Title: GXYLT2 – Glucoside xylosyltransferase 2, Homo sapiens

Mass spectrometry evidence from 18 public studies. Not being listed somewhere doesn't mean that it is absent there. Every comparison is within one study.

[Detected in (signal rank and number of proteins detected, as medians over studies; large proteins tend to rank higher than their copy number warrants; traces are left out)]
lens capsule  #300 of 680 (2 studies, 240 to 370)
carotid atherosclerotic plaque  #1100 of 4400 (1 study)
astrocytes  #3700 of 5600 (1 study)
thoracic aorta  #4300 of 6800 (1 study)
T-ALL cells  #5200 of 7500 (1 study)
iPSC-derived astrocytes (Homo sapiens with JC polyomavirus)  #5300 of 7600 (1 study)

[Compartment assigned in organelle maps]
Golgi apparatus  U2OS cells

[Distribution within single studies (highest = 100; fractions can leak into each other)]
ALL-SIL cells 100, PEER cells 87, KARPAS-45 cells 85, MOLT-3 cells 82, down to NALM-6 cells 11

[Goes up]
triple-negative breast tumor vs matched adjacent non-tumor tissue, in surgically resected breast tissue from patients with triple-negative breast cancer: 4.2× (n=9)
replicative senescent vs proliferative, in NP-40-insoluble fraction of human IMR90 lung fibroblasts: 1.8× (n=4)
Inflachromene (5 days) vs untreated, in proliferative early-passage human IMR90 lung fibroblasts: 1.9× (n=3)
DMAG-17 (3 days) vs untreated, in proliferative early-passage human IMR90 lung fibroblasts: 2.8× (n=3)
serum starvation (0.01% FBS, 1 day) vs complete medium, in proliferative early-passage human IMR90 lung fibroblasts: 2× (n=3)
induced hepatocytes vs iPSCs, both control, in induced hepatocytes differentiated from human iPSCs in culture vs human induced pluripotent stem cells: quantified only in iHep control (n=5)
day 1 vs day 0 of neuronal differentiation, in H9 human embryonic stem cells differentiating into induced neurons by NGN2 induction: 1.6× (n=2)
day 2 vs day 0 of neuronal differentiation, in H9 human embryonic stem cells differentiating into induced neurons by NGN2 induction: 3.4× (n=2)
day 4 vs day 0 of neuronal differentiation, in H9 human embryonic stem cells differentiating into induced neurons by NGN2 induction: 5.4× (n=2)
day 6 vs day 0 of neuronal differentiation, in H9 human embryonic stem cells differentiating into induced neurons by NGN2 induction: 6.5× (n=2); this study has 3 more such comparisons
10 µM TBBPS vs DMSO (4 days), in in vitro differentiated human SGBS adipocytes: 2× (n=4)
rosiglitazone vs DMSO (8 days), in in vitro differentiated human SGBS adipocytes: 1.8× (n=3)
10 µM TBBPS vs DMSO (8 days), in in vitro differentiated human SGBS adipocytes: 2.2× (n=4)
10 µM TCBPS vs DMSO (8 days), in in vitro differentiated human SGBS adipocytes: 1.9× (n=4)
differentiation for 10 days vs undifferentiated, wild type, in human SH-SY5Y neuroblastoma cells: 2.5× (n=3)

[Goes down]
riboflavin-deficient vs 1 µM riboflavin medium, 144 h, in human A375 melanoma cells: 2.2× (n=5)
hypoxia (1% O2, 1 week) vs normoxia (21% O2), in human HEK293 wild-type cells: 3.8× (n=3)
10 µM TBBPA vs DMSO (8 days), in in vitro differentiated human SGBS adipocytes: 2.5× (n=4)
reconditioning with whole blood vs decellularized, in tissue-engineered human veins: 1.9× (n=15)